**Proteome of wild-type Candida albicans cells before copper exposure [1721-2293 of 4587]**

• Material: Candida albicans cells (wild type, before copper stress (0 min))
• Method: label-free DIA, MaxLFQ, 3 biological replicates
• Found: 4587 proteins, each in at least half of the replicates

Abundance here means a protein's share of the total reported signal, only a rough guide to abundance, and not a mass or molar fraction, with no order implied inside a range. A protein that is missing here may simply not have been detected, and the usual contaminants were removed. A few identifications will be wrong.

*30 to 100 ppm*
AAH1 (Adenine deaminase); ABZ1 (aminodeoxychorismate synthase); ACF2 (Glucan endo-1,3-beta-D-glucosidase 1); AKL1 (Serine/threonine protein kinase); ALG6 (Alpha-1,3-glucosyltransferase); ALS1 (Agglutinin-like protein 1); ALT1 (Glutamate pyruvate transaminase); AMS1 (alpha-mannosidase); ARA1 (D-arabinose 1-dehydrogenase (NAD(P)(+))); ASG1 (Activator of stress genes protein 1); ASR3 (Asr3p); ATF1 (Atf1p); ATX1 (Copper metallochaperone); AYR1 (Acylglycerone-phosphate reductase); BBC1 (Bbc1p); BEM1 (Phosphatidylinositol-3-phosphate-binding protein).
BET4 (Geranylgeranyl transferase type-2 subunit alpha); BET5 (Trafficking protein particle complex subunit); BMT1 (Beta-mannosyltransferase 1); BNA1 (3-hydroxyanthranilate 3,4-dioxygenase); BPL1 (Biotin--[acetyl-CoA-carboxylase] ligase); BUD21 (Bud21p); BUD4 (Bud site selection protein BUD4); BUD6 (Bud6p); CAALFM_C100320WA (Vacuolar protein sorting-associated protein 29); CAALFM_C100420WA (Alpha/beta hydrolase); CAALFM_C100470CA (N-acetylphosphatidylethanolamine-hydrolyzing phospholipase D); CAALFM_C100660CA (t-SNARE syntaxin); CAALFM_C101160CA (Exosome non-catalytic core subunit); CAALFM_C101360CA (Glycogenin glucosyltransferase); CAALFM_C101900CA (SUI1 domain-containing protein); CAALFM_C102090CA (CWF19-like protein DRN1).
CAALFM_C102320CA (Bifunctional fructose-2,6-bisphosphate 2-phosphatase/6-phosphofructo-2-kinase); CAALFM_C103360WA (Chromatin-remodeling ATPase); CAALFM_C103490WA (TLC domain-containing protein); CAALFM_C105190CA (Uncharacterized protein); CAALFM_C105210CA (Uncharacterized protein); CAALFM_C105230WA (DNA-directed RNA polymerase subunit); CAALFM_C105360CA (polynucleotide adenylyltransferase); CAALFM_C105650WA (Uridine kinase); CAALFM_C106630WA (Chromatin-binding protein); CAALFM_C106640CA (Uncharacterized protein); CAALFM_C106770WA (Oxidoreductase); CAALFM_C107790CA (Protein CMS1); CAALFM_C109980CA (Acylglycerol lipase); CAALFM_C110950CA (Serine/threonine-protein kinase RIO1); CAALFM_C110960WA (Inositol phosphorylceramide synthase regulatory subunit KEI1); CAALFM_C111760CA (MICOS complex subunit).
CAALFM_C112180CA (Uncharacterized protein); CAALFM_C113270WA (Nicotinamide-nucleotide adenylyltransferase); CAALFM_C113330CA (Spermine synthase); CAALFM_C114060WA (17-beta-hydroxysteroid dehydrogenase-like protein); CAALFM_C114160WA (Protein-lysine N-methyltransferase); CAALFM_C200060CA (Alpha/beta hydrolase fold-3 domain-containing protein); CAALFM_C200220CA (Transcription initiation factor IIF subunit beta); CAALFM_C200880WA (D-xylose 1-dehydrogenase (NADP(+), D-xylono-1,5-lactone-forming)); CAALFM_C201660CA (Uncharacterized protein); CAALFM_C201720CA (COX assembly mitochondrial protein); CAALFM_C202260WA (Uncharacterized protein); CAALFM_C203210WA (ATP synthase subunit K, mitochondrial); CAALFM_C203450WA (Uncharacterized protein); CAALFM_C204500WA (TATA-binding protein-associated factor mot1); CAALFM_C204700CA (Uncharacterized protein); CAALFM_C204850CA (SH3 domain-containing protein).
CAALFM_C205530CA (RanBD1 domain-containing protein); CAALFM_C205640WA (Myb-like DNA-binding protein); CAALFM_C206320WA (RRM domain-containing protein); CAALFM_C206660WA (Exosome non-catalytic core subunit); CAALFM_C207080CA (CBS domain-containing protein); CAALFM_C207650CA (AB hydrolase-1 domain-containing protein); CAALFM_C208900WA (Uncharacterized protein); CAALFM_C209160WA (Exosome non-catalytic core subunit); CAALFM_C209510CA (Mitochondrial thiamine pyrophosphate carrier 1); CAALFM_C209980WA (PI31 proteasome regulator C-terminal domain-containing protein); CAALFM_C210170CA (Autophagy-related protein 33); CAALFM_C210850CA (VLRF1 domain-containing protein); CAALFM_C300270CA (Oxidant-induced cell-cycle arrest protein 5); CAALFM_C300520WA (NEDD8-conjugating enzyme UBC12); CAALFM_C300620CA (Mitochondrial protein PET191); CAALFM_C301540WA (HIG1 domain-containing protein).
CAALFM_C302620CA (Mitochondrial pyruvate carrier); CAALFM_C302690CA (dolichol kinase); CAALFM_C302920WA (mRNA stability protein); CAALFM_C303260WA (Cleavage and polyadenylation specificity factor subunit 2); CAALFM_C303860WA (Mg-dependent acid phosphatase); CAALFM_C304620CA (Uncharacterized protein); CAALFM_C304970CA (RING-type E3 ubiquitin transferase); CAALFM_C305140CA (tRNA (guanine(10)-N(2))-methyltransferase); CAALFM_C305300CA (Bifunctional choline kinase/ethanolamine kinase); CAALFM_C305760WA (Phosphopantothenate--cysteine ligase); CAALFM_C305900WA (Cationic amino acid transporter); CAALFM_C306280WA (L-serine ammonia-lyase); CAALFM_C306540CA (Uncharacterized protein); CAALFM_C307600WA (WKF domain-containing protein); CAALFM_C307740WA (TATA element modulatory factor 1 TATA binding domain-containing protein); CAALFM_C307800CA (Fcf2 pre-rRNA processing C-terminal domain-containing protein).
CAALFM_C400230WA (Uncharacterized protein); CAALFM_C400380WA (D-arabinose 1-dehydrogenase (NAD(P)(+))); CAALFM_C400710WA (AAA protein C-terminal winged helix domain-containing protein); CAALFM_C400880WA (CCA tRNA nucleotidyltransferase, mitochondrial); CAALFM_C400940WA (Elongator subunit); CAALFM_C401310WA (Uncharacterized protein); CAALFM_C401730CA (Tubulin tyrosine ligase); CAALFM_C402110WA (Uncharacterized protein); CAALFM_C402850WA (Elongator complex protein 2); CAALFM_C402860WA (Glc8p); CAALFM_C402880CA (Ribosome maturation protein SDO1); CAALFM_C403090WA (Transcription initiation factor IIA large subunit); CAALFM_C403780CA (RNA methyltransferase); CAALFM_C403930CA (Signal recognition particle subunit SRP14); CAALFM_C405180CA (Nucleocytoplasmic transporter); CAALFM_C405260WA (Elongator subunit).
CAALFM_C405310WA (Uncharacterized protein); CAALFM_C405850CA (LYC1 C-terminal domain-containing protein); CAALFM_C406650WA (Sorting nexin 1); CAALFM_C501190WA (FIST domain-containing protein); CAALFM_C502010CA (DUF3835 domain-containing protein); CAALFM_C502690WA (Enoyl reductase (ER) domain-containing protein); CAALFM_C504290CA (Uncharacterized protein); CAALFM_C504350CA (Serine hydrolase); CAALFM_C504360CA (Nucleotidase); CAALFM_C504550WA (ER membrane protein complex subunit 2); CAALFM_C504860CA (Uncharacterized protein); CAALFM_C505350WA (DNA primase); CAALFM_C600170CA (Ubiquitin carboxyl-terminal hydrolase); CAALFM_C600660CA (ADF-H domain-containing protein); CAALFM_C601050WA (Tyrosine--tRNA ligase); CAALFM_C601210WA (Uncharacterized protein).
CAALFM_C601220CA (SIR4-interacting protein SIF2); CAALFM_C601380CA (Ran GTPase-binding protein); CAALFM_C602090CA (LIM zinc-binding domain-containing protein); CAALFM_C602190CA (Serine/threonine/tyrosine protein kinase); CAALFM_C602410WA (NAD(+) diphosphatase); CAALFM_C602800WA (L-methionine (R)-S-oxide reductase); CAALFM_C604050WA (E3 ubiquitin-protein ligase listerin); CAALFM_C604060WA (E3 ubiquitin-protein ligase listerin); CAALFM_C604420WA (CipC-like antibiotic response protein); CAALFM_C700240WA (Transcriptional regulator); CAALFM_C700780WA (RNA-processing protein); CAALFM_C700810WA (Growth regulation protein); CAALFM_C701210CA (DNA-directed RNA polymerase III subunit); CAALFM_C703050WA (Very-long-chain (3R)-3-hydroxyacyl-CoA dehydratase); CAALFM_C703400CA (ATP-dependent RNA helicase); CAALFM_C703840WA (CCR4-NOT core subunit).
CAALFM_CR00280CA (Uncharacterized protein); CAALFM_CR00310CA (Uncharacterized protein); CAALFM_CR01410CA (Uncharacterized protein); CAALFM_CR01550CA (3'-5'-exodeoxyribonuclease); CAALFM_CR01820WA (Ribosome quality control complex subunit 2); CAALFM_CR02420WA (U three protein 23); CAALFM_CR02550CA (Exosome non-catalytic core subunit); CAALFM_CR03360WA (U3 small nucleolar RNA-associated protein 11); CAALFM_CR03520CA (Uncharacterized protein); CAALFM_CR03740CA (Riboflavin kinase); CAALFM_CR03870WA (DUF4536 domain-containing protein); CAALFM_CR04020CA (Centrin); CAALFM_CR04490CA (Palmitoyl-protein thioesterase 1); CAALFM_CR04600WA (JmjC domain-containing protein); CAALFM_CR04730WA (TMEM14-domain-containing protein); CAALFM_CR04880WA (low-specificity L-threonine aldolase).
CAALFM_CR04920WA (Mitochondrial glycine transporter); CAALFM_CR05310WA (AP complex subunit sigma); CAALFM_CR06170WA (Uncharacterized protein); CAALFM_CR06520CA (Rab family GTPase); CAALFM_CR07190WA (Rho-GAP domain-containing protein); CAALFM_CR07370WA (MICOS complex subunit MIC12); CAALFM_CR07670WA (Scaffold protein Nfu/NifU N-terminal domain-containing protein); CAALFM_CR08130WA (Mitochondrial ATPase complex subunit ATP10); CAALFM_CR08550WA (fructose-2,6-bisphosphate 2-phosphatase); CAALFM_CR09660WA (Cyclin-D1-binding protein 1-like N-terminal domain-containing protein); CAALFM_CR10170CA (asparaginase); CAALFM_CR10730CA (CID domain-containing protein); CAF16 (ATP-binding cassette family ATPase); CAP01 (F-actin-capping protein subunit alpha); CAP1 (AP-1-like transcription factor CAP1); CBK1 (Serine/threonine-protein kinase CBK1).
CBP1 (Corticosteroid-binding protein); CCM1 (Mitochondrial 15S rRNA processing factor CCM1); CCR4 (CCR4-Not complex 3'-5'-exoribonuclease subunit Ccr4); CDC46 (DNA replication licensing factor MCM5); CDC55 (Protein phosphatase PP2A regulatory subunit B); CDC73 (Cdc73p); CHA1 (L-serine ammonia-lyase); CHS4 (Chs4p); CKB2 (Casein kinase II subunit beta); COX23 (Cytochrome c oxidase-assembly factor COX23, mitochondrial); CRH11 (Crh-like protein CRH11); CSM1 (Monopolin complex subunit Csm1/Pcs1 C-terminal domain-containing protein); CTA2 (Cta2p); CWH8 (Cwh8p); CYC3 (Holocytochrome c-type synthase); DAM1 (DASH complex subunit DAM1).
DAP1 (Dap1p); DBP8 (ATP-dependent RNA helicase DBP8); DCK1 (Dck1p); DCP2 (Decapping enzyme complex catalytic subunit); DDI1 (DNA damage-inducible protein 1); DJP1 (Djp1p); DOA1 (Doa1p); DOG1 (2-deoxyglucose-6-phosphatase); DRE2 (Fe-S cluster assembly protein DRE2); DUS3 (tRNA-dihydrouridine(47) synthase [NAD(P)(+)]); EDC3; EFM5 (Protein-lysine N-methyltransferase EFM5); ERG25 (C-4 methylsterol oxidase); ERG8 (Phosphomevalonate kinase); EXO70 (Exocyst complex protein EXO70); FRE30 (Fre30p).
FYV7 (rRNA-processing protein FYV7); GAL1 (Galactokinase); GAL10 (Bifunctional protein GAL10); GAP6 (Amino-acid permease GAP6); GCS1 (Glutamate--cysteine ligase); GDT1 (GDT1 family protein); GET2 (Golgi to ER traffic protein 2); Gid6; GLO2 (hydroxyacylglutathione hydrolase); GON7 (EKC/KEOPS complex subunit GON7); GPX2 (Glutathione peroxidase); GYP2 (Oxidant-induced cell-cycle arrest protein 5); HAL21 (3'(2'),5'-bisphosphate nucleotidase 1); HAL3 (Phosphopantothenoylcysteine decarboxylase complex subunit); HAT1 (Histone acetyltransferase type B catalytic subunit); HEM4 (Uroporphyrinogen-III synthase).
HGT2 (Hgt2p); HOC1 (Alpha-1,6-mannosyltransferase); HSM3 (DNA mismatch repair protein HSM3); INO1 (Inositol-3-phosphate synthase); JIP5 (WD repeat-containing protein JIP5); KAP120 (Kap120p); KIN2 (non-specific serine/threonine protein kinase); KIS1 (Kis1p); KRE5 (Kre5p); KRE6 (Beta-glucan synthesis-associated protein); LEM3 (Lem3p); LEU4 (2-isopropylmalate synthase); LTV1 (Ltv1p); MAE1 (malate dehydrogenase (oxaloacetate-decarboxylating)); MCU1 (Mcu1p); MED1 (Mediator of RNA polymerase II transcription subunit 1).
MEF2 (Ribosome-releasing factor 2, mitochondrial); MET16 (phosphoadenylyl-sulfate reductase (thioredoxin)); MET18 (MMS19 nucleotide excision repair protein); MKC1 (Mitogen-activated protein kinase MKC1); MNN45; MRP17 (Small ribosomal subunit protein bS6m); MSH2 (Mismatch repair ATPase); MST1 (threonine--tRNA ligase); MTG1 (GTPase); MTG2 (GTPase); MUD2 (RRM domain-containing protein); MYO5 (Myosin-5); NAG3 (Major facilitator superfamily multidrug transporter NAG3); NAT4 (N-alpha-acetyltransferase 40); NCB2 (Negative cofactor 2 transcription regulator complex subunit); NCS2 (Cytoplasmic tRNA 2-thiolation protein 2).
NHX1 (Sodium/hydrogen exchanger); NOP14 (SnoRNA-binding rRNA-processing protein); NOP6 (Nop6p); NOT5 (General negative regulator of transcription subunit); NRI2 (Uncharacterized protein); NUP159 (FG-nucleoporin); NUP60 (FG-nucleoporin); orf19.9721; PAN1 (Actin cytoskeleton-regulatory complex protein PAN1); PAPA (Poly(A) polymerase PAPa); PEX7 (Peroxin-7); PGA53 (GPI-anchored protein 53); PHHB (4a-hydroxytetrahydrobiopterin dehydratase); PHO15 (4-nitrophenylphosphatase); PLC2 (Plc2p); PLD1 (Phospholipase).
PMR1 (Calcium-transporting ATPase); PMT5 (Dolichyl-phosphate-mannose--protein mannosyltransferase 5); PNP1 (Purine nucleoside phosphorylase); POL1 (DNA polymerase); POT1 (acetyl-CoA C-acyltransferase); PPR11 (Mitochondrial group I intron splicing factor CCM1); PPT1 (Serine/threonine-protein phosphatase); PPZ1 (Serine/threonine-protein phosphatase); PRO1 (Glutamate 5-kinase); PRP19 (Pre-mRNA-processing factor 19); PTP3 (protein-tyrosine-phosphatase); RAT1 (5'-3' exoribonuclease 2); RBF1 (Transcription factor RBF1); RER2 (Alkyl transferase); RFC5 (Replication factor C subunit 5); RGD1 (Rgd1p).
RHB1 (GTPase); RHD1 (Beta-mannosyltransferase 2); RIB2 (tRNA pseudouridine(32) synthase); RIM2 (Mitochondrial thiamine pyrophosphate carrier 1); RIO2 (Serine/threonine-protein kinase RIO2); RIX1 (Pre-rRNA-processing protein RIX1); ROT1 (Protein ROT1); RPA12 (DNA-directed RNA polymerase subunit); RPB7 (DNA-directed RNA polymerase subunit); RPC82 (DNA-directed RNA polymerase III subunit RPC3); RPD31 (histone deacetylase); RPP1 (RNA-binding RNA processing protein); RRM3; RRN3 (rDNA-binding RNA polymerase I transcriptional factor); RRT14 (Regulator of rDNA transcription 14); RSC9 (RFX-type winged-helix domain-containing protein).
RSM22 (Mitochondrial 37S ribosomal protein RSM22); RTF1 (Rtf1p); SAM50 (SAM complex subunit); SAP190 (Uncharacterized protein); SCT1 (Bifunctional glycerol-3-phosphate/glycerone-phosphate O-acyltransferase); SDD3 (Uncharacterized protein); SDH8 (Succinate dehydrogenase assembly factor 4, mitochondrial); SDS22 (Type 1 protein phosphatase-activating protein); SEC15 (Exocyst complex component SEC15); SEC34 (Conserved oligomeric Golgi complex subunit 3); SEC6 (SNARE-binding exocyst subunit); SET2 (Histone-lysine N-methyltransferase, H3 lysine-36 specific); SEY1 (Protein SEY1); SFH1 (Chromatin structure-remodeling complex subunit SFH1); SGD1 (Sgd1p); SIL1 (Nucleotide exchange factor SIL1).
SIT4 (Serine/threonine-protein phosphatase SIT4); SKI2 (SKI complex RNA helicase subunit); SKI8 (SKI complex subunit WD repeat protein); SMC2 (Structural maintenance of chromosomes protein); SMC4 (Structural maintenance of chromosomes protein); SMD3 (Small nuclear ribonucleoprotein Sm D3); SNF6 (Uncharacterized protein); SNO1 (Pyridoxal 5'-phosphate synthase glutaminase subunit); SNQ2 (ATP-binding cassette transporter); SPC2 (Signal peptidase complex subunit 2); SPS20 (2,4-dienoyl-CoA reductase [(3E)-enoyl-CoA-producing]); STF2 (Stf2p); STR2 (cystathionine gamma-synthase); STT4 (1-phosphatidylinositol 4-kinase); SWI1 (Swi1p); TCC1 (Tcc1p).
TFA1 (Transcription factor TFIIE subunit); TIM21 (Mitochondrial import inner membrane translocase subunit TIM21); TIM54 (Mitochondrial import inner membrane translocase subunit TIM54); TOP2 (DNA topoisomerase 2); TPS3 (Trehalose 6-phosphate synthase/phosphatase complex subunit); TRA1 (Histone acetyltransferase); TRM9 (tRNA (Carboxymethyluridine(34)-5-O)-methyltransferase); UBA4 (Adenylyltransferase and sulfurtransferase UBA4); UBR1 (E3 ubiquitin-protein ligase); USO1 (Uso1p); UTP20 (Utp20p); UTP25 (U3 small nucleolar RNA-associated protein 25); UTR4 (Enolase-phosphatase E1); VPS51 (Vps51p); VPS75 (Vacuolar protein sorting-associated protein 75); VTI1 (V-SNARE protein).
VTS1 (RNA-binding protein VTS1); XKS1 (Xylulose kinase); YAH1 (Adrenodoxin); YAK1 (Serine/threonine protein kinase); YHB5 (nitric oxide dioxygenase); YSA1 (ADP-ribose diphosphatase); YTH1 (mRNA 3'-end-processing protein YTH1); ZRC1 (Zn(2+) transporter).

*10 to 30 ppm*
ABG1 (Protein BIG1); ADI1 (Acireductone dioxygenase); ADP1 (ATP-dependent permease); AIM11 (Altered inheritance of mitochondria protein 11); AIM23 (Altered inheritance of mitochondria protein 23, mitochondrial); APN1 (Apurinic-apyrimidinic endonuclease 1); APN2 (DNA-(Apurinic or apyrimidinic site) lyase); ARP5 (Actin-related protein 5); AXL2 (Axl2p); BET2 (Geranylgeranyl transferase type-2 subunit beta); BLM3 (Blm3p); BNI1 (Formin BNI1); BUB3 (Bub3p); BUD22 (Bud22p); BUD23 (18S rRNA (Guanine1575-N7)-methyltransferase); BUD32 (EKC/KEOPS complex subunit BUD32); CAALFM_C100330CA (CCR4-NOT core subunit); CAALFM_C100540CA (Bul1 N-terminal domain-containing protein); CAALFM_C101630WA (NADH:ubiquinone oxidoreductase intermediate-associated protein 30 domain-containing protein); CAALFM_C102410CA (Uncharacterized protein); CAALFM_C102490CA (Uncharacterized protein); CAALFM_C102890CA (Uncharacterized protein); CAALFM_C103540CA (Protein ILM1); CAALFM_C103950CA (PCI domain-containing protein); CAALFM_C104030WA (Aspartate--tRNA ligase); CAALFM_C104200CA (Nucleoporin).
CAALFM_C105390CA (Uncharacterized protein); CAALFM_C105930CA (Glutamine amidotransferase subunit); CAALFM_C105990CA (2-dehydropantoate 2-reductase); CAALFM_C106390WA (Ubiquitin carboxyl-terminal hydrolase); CAALFM_C106400CA (SAC3/GANP/THP3 conserved domain-containing protein); CAALFM_C106500WA (ER membrane protein complex subunit 7 beta-sandwich domain-containing protein); CAALFM_C107490CA (DNA polymerase alpha subunit B); CAALFM_C107660WA (Uncharacterized protein); CAALFM_C107950CA (Ribosomal RNA-processing protein 17); CAALFM_C109320CA (RGS domain-containing protein); CAALFM_C109570WA (Protein arginine methyltransferase NDUFAF7); CAALFM_C110120CA (Transcription initiation factor IIE subunit beta); CAALFM_C110500WA (DOPA-dioxygenase); CAALFM_C112250CA (Uncharacterized protein); CAALFM_C112570CA (Elongator complex protein 4); CAALFM_C202870WA (Trafficking protein particle complex subunit BET3); CAALFM_C203420CA (UNC-45/Cro1/She4 central domain-containing protein); CAALFM_C203550CA (MIF4G domain-containing protein); CAALFM_C203830WA (Diphthine--ammonia ligase); CAALFM_C204160WA (Transcriptional regulatory protein); CAALFM_C204870CA (THO complex subunit 2); CAALFM_C205830CA (Hsp90 cochaperone); CAALFM_C206080CA (Nudix hydrolase domain-containing protein); CAALFM_C206850WA (Ribosome biogenesis protein SLX9); CAALFM_C206890CA (NADP-dependent oxidoreductase domain-containing protein); CAALFM_C207000WA (Uncharacterized protein).
CAALFM_C207270WA (Flavin reductase like domain-containing protein); CAALFM_C301140WA (Thioredoxin domain-containing protein); CAALFM_C301280WA (LOG family protein); CAALFM_C301690WA (Regulator of phospholipase D SRF1); CAALFM_C302260CA (Cyclin-dependent serine/threonine protein kinase); CAALFM_C302270WA (DUF1748-domain-containing protein); CAALFM_C303510CA (Nuclear control of ATPase protein 2); CAALFM_C303920WA (Uncharacterized protein); CAALFM_C304130WA (Endoplasmic reticulum junction formation protein lunapark); CAALFM_C306240CA (Large ribosomal subunit protein bL33m); CAALFM_C400490WA/DPH2 (2-(3-amino-3-carboxypropyl)histidine synthase subunit 2-2); CAALFM_C400500WA (HECT-type E3 ubiquitin transferase); CAALFM_C400700CA (4-nitrophenylphosphatase); CAALFM_C402090CA (Ribosomal RNA-processing protein 41); CAALFM_C402340WA (Uncharacterized protein); CAALFM_C403770WA (Uncharacterized protein); CAALFM_C406450WA (Vps72/YL1 C-terminal domain-containing protein); CAALFM_C406470WA (Uncharacterized protein); CAALFM_C406910WA (ABC transporter domain-containing protein); CAALFM_C500350CA (Type I HSP40 co-chaperone); CAALFM_C500550CA (Uncharacterized protein); CAALFM_C500750CA (Tyrosine specific protein phosphatases domain-containing protein); CAALFM_C501590WA (NEDD8-activating enzyme E1 regulatory subunit); CAALFM_C502620CA (Zinc finger PHD-type domain-containing protein); CAALFM_C503290CA (Small ribosomal subunit protein mS37); CAALFM_C504640CA (Bromo domain-containing protein).
CAALFM_C600270WA (Uncharacterized protein); CAALFM_C600390WA (serine--tRNA ligase); CAALFM_C600560WA (Nucleoporin NDC1); CAALFM_C601040CA (RNA helicase); CAALFM_C601590WA (PWWP domain-containing protein); CAALFM_C601920CA (CID domain-containing protein); CAALFM_C602430WA (WAC domain-containing protein); CAALFM_C604340WA (Dol-P-Man:Man(5)GlcNAc(2)-PP-Dol alpha-1,3-mannosyltransferase); CAALFM_C604650WA (Vacuolar membrane protease); CAALFM_C700300WA (Ubiquinone biosynthesis protein); CAALFM_C701320WA (ethanolamine kinase); CAALFM_C702660CA (Uncharacterized protein); CAALFM_C704260WA (Ribosome dissociation factor GTPase); CAALFM_C704280CA (catechol O-methyltransferase); CAALFM_CR00130CA (Aminotransferase class I/classII large domain-containing protein); CAALFM_CR01080WA (LAA1-like C-terminal TPR repeats domain-containing protein); CAALFM_CR02380CA (ER membrane protein complex subunit 5); CAALFM_CR02970CA (DNA 3'-5' helicase); CAALFM_CR03180WA (GTP-binding protein); CAALFM_CR05450CA (Mitochondrial fission process protein 1); CAALFM_CR06620WA (DUF1776-domain-containing protein); CAALFM_CR06680CA (C2H2-type domain-containing protein); CAALFM_CR07200WA (Protein arginine methyltransferase NDUFAF7); CAALFM_CR07470WA (Guanine nucleotide exchange factor); CAALFM_CR07690WA (Uncharacterized protein); CAALFM_CR08400CA (Small ribosomal subunit protein uS13m).
CAALFM_CR08620CA (Uncharacterized protein); CAALFM_CR08900CA (Cleavage polyadenylation factor subunit); CAB3 (Phosphopantothenoylcysteine decarboxylase complex subunit); CAK1 (Cyclin-dependent protein kinase-activating kinase); CBF1 (Transcriptional regulator CBF1); CDC123 (Translation initiation factor eIF2 assembly protein); CET1 (mRNA-capping enzyme subunit beta); CFD1 (Cytosolic Fe-S cluster assembly factor CFD1); CGI121 (EKC/KEOPS complex subunit CGI121); CHO1 (CDP-diacylglycerol--serine O-phosphatidyltransferase); CNH1 (Cnh1p); COG4 (Conserved oligomeric Golgi complex subunit 4); CRG1 (Crg1p); CSE4 (Histone H3-like centromeric protein CSE4); CTA1 (Cta1p); CTF18 (Ctf18p); CTM1 (Cytochrome c lysine N-methyltransferase); CUE1 (Coupling of ubiquitin conjugation to ER degradation protein 1); CWH41 (Mannosyl-oligosaccharide glucosidase); CYT2 (Holocytochrome c-type synthase); DAD1 (DASH complex subunit DAD1); DCN1 (Defective in cullin neddylation protein 1); DCR1 (ribonuclease III); DOM34 (Protein DOM34 homolog); ECS3 (Ubiquitin fusion degradation protein 1); EXO84 (Exocyst complex component EXO84).
FAL1 (ATP-dependent RNA helicase FAL1); FEN1 (Elongation of fatty acids protein); FGR44 (Fgr44p); FZO1 (Mitofusin); GAP1 (Amino-acid permease GAP1); GEP3 (Genetic interactor of prohibitins 3, mitochondrial); GIN4 (Serine/threonine-protein kinase GIN4); GPA2 (Guanine nucleotide-binding protein subunit alpha); GZF3 (Transcriptional regulator GZF3); HAP5 (Hap5p); HFL2 (Negative cofactor 2 transcription regulator complex subunit); HIP1 (Amino-acid permease GAP3); HST7 (Serine/threonine-protein kinase STE7 homolog); IFG3 (Ifg3p); IFU5 (Ifu5p); ISA1 (Iron-sulfur assembly protein 1); KEL1 (Kel1p); LCL2 (Long chronological lifespan protein 2); LSM5 (RNA-binding protein); LSM6 (U4/U6-U5 snRNP complex subunit); MCD4 (GPI ethanolamine phosphate transferase 1); MED14 (Mediator of RNA polymerase II transcription subunit 14); MIM1 (Mim1p); MSC7 (Meiotic recombination directing protein); MSN5 (Karyopherin); NCS6 (Cytoplasmic tRNA 2-thiolation protein 1).
NOT4 (CCR4-NOT core ubiquitin-protein ligase subunit); NPL4 (Nuclear protein localization protein 4); NPT1 (Nicotinate phosphoribosyltransferase); NRI1 (Uncharacterized protein); NRP1 (Nrp1p); OSH2 (Oxysterol-binding protein related protein); OSH3 (Oxysterol-binding protein related protein); PDR17 (SEC14 homolog 3); PEL1 (CDP-diacylglycerol--glycerol-3-phosphate 3-phosphatidyltransferase); PFA4 (Palmitoyltransferase PFA4); PHM5 (Endopolyphosphatase); PKC1 (Protein kinase C-like 1); PLB4.5 (Lysophospholipase); PMT6 (Dolichyl-phosphate-mannose--protein mannosyltransferase 6); POL2 (DNA polymerase epsilon catalytic subunit); POM152 (Pom152p); PPR7 (Mitochondrial 15S rRNA processing factor CCM1); PSD1 (Phosphatidylserine decarboxylase proenzyme 1, mitochondrial); PTC5 (Type 2C protein phosphatase); PUP1 (proteasome endopeptidase complex); RCF1 (Respiratory supercomplex factor 1, mitochondrial); REG1 (Protein phosphatase regulator); RIB1 (GTP cyclohydrolase II); RIX7 (AAA family ATPase); ROM2 (Rho family guanine nucleotide exchange factor); RPC11 (DNA-directed RNA polymerase subunit).
RRP36 (rRNA biogenesis protein RRP36); RSA3 (Ribosome assembly protein 3); SEC1 (Sec1p); SEN1 (DNA/RNA helicase); SET5 (Histone-lysine N-methyltransferase SET5); SHA3 (Serine/threonine protein kinase); SMC3 (Structural maintenance of chromosomes protein); SNX4 (Sorting nexin-4); SPC3 (Signal peptidase subunit 3); SPE2 (S-adenosylmethionine decarboxylase proenzyme); STU2 (TOG domain-containing protein); SUR2 (Sphingosine hydroxylase); SUV3 (ATP-dependent RNA helicase SUV3, mitochondrial); TAF10 (Transcription initiation factor TFIID subunit 10); TAF145 (Taf145p); TBF1 (Transcription factor TBF1); TFG1 (Transcription initiation factor IIF subunit alpha); THG1 (tRNA(His) guanylyltransferase); TIM22 (Mitochondrial import inner membrane translocase subunit TIM22); TRM1 (tRNA (guanine(26)-N(2))-dimethyltransferase); TRM61 (tRNA (adenine(58)-N(1))-methyltransferase catalytic subunit TRM61); TRM7; UBA2 (Ubiquitin-activating enzyme E1-like); UBC8 (E2 ubiquitin-conjugating protein); UBP13 (Ubiquitin carboxyl-terminal hydrolase); URK1 (Uridine kinase).
VCX1 (Vacuolar calcium ion transporter); VMA11 (V-type proton ATPase proteolipid subunit); YPP1 (Cargo-transport protein YPP1); YUH2 (Ubiquitin carboxyl-terminal hydrolase); YVC1 (Calcium channel YVC1).